**Drosophila melanogaster Fmr1 (Fragile X messenger ribonucleoprotein 1 homolog)**

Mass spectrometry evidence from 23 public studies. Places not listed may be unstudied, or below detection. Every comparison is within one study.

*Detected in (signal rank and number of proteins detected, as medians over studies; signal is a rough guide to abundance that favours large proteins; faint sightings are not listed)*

  testis — no. 210 of 5700 (1 study)
  S2R+ cells — no. 460 of 4200 (1 study)
  S2 cells — no. 330 of 1400 (1 study)
  S2 cells (Drosophila melanogaster with Cricket paralysis virus) — no. 340 of 1400 (1 study)
  trachea — no. 420 of 700 (1 study)
  flight muscle — no. 760 of 2200 (1 study)
  whole body — no. 900 of 3100 (3 studies, 770 to 1700)
  embryo — no. 670 of 1600 (1 study)
  preblastoderm embryo extract — no. 870 of 2500 (1 study)
  prepupa — no. 1500 of 6900 (1 study)
  larva — no. 1400 of 5100 (2 studies, 1200 to 1600)
  head — no. 1500 of 5300 (3 studies, 1300 to 1800)
  midgut — no. 1200 of 2400 (1 study)

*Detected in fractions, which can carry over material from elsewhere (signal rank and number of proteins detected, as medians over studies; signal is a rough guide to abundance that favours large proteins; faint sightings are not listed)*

  ovarian somatic cells, chromatin — no. 80 of 690 (1 study)
  S2 cells, lipid droplets — no. 240 of 4100 (1 study)
  L2-4 cells, final pellet — no. 220 of 3300 (1 study)
  embryo, nucleus — no. 290 of 3600 (1 study)
  Kc167 cells, nucleus — no. 360 of 3600 (1 study)
  L2-4 cells, chromatin — no. 460 of 3400 (1 study)
  L2-4 cells, membranes — no. 500 of 3900 (1 study)
  L2-4 cells, soluble nuclear extract — no. 590 of 3800 (1 study)
  L2-4 cells, cytoplasm — no. 550 of 3300 (1 study)

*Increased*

  P. entomophila infection (16 h) vs uninfected, in dissected guts of adult female Drosophila melanogaster: 2.1× (n=5)

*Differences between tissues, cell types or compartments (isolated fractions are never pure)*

  jump muscle vs flight muscle, in Drosophila melanogaster: 1.3× higher (n=2)

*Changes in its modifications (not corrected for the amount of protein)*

  K675 SUMOylation (diGly remnant on lysine) (Q9NFU0): 6xHis-SUMO-TR pull-down vs wild-type control pull-down, in ovaries of adult Drosophila melanogaster, Ni-affinity purified and K-GG enriched: quantified only in His-SUMO (n=3)